## CHLRE_05g247950v5 – Uncharacterized protein in Chlamydomonas reinhardtii

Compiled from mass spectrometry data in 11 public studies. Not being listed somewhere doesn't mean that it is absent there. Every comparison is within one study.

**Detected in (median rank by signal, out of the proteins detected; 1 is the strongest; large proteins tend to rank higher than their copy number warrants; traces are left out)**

* cultured cells | no. 840 of 2300 (11 studies, middle half 770 to 1200)

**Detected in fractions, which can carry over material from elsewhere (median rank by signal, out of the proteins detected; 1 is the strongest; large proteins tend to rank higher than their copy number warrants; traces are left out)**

* cultured cells, mitochondria | no. 80 of 600 (1 study)

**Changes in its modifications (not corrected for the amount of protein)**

* S148 phosphorylation (CHLRE_05g247950v5): PetD ΔN vs wild type, in Chlamydomonas reinhardtii cells: 2.2× higher (n=4)
* S79 phosphorylation (CHLRE_05g247950v5): PetD ΔN vs wild type, in Chlamydomonas reinhardtii cells: 13× lower (n=4)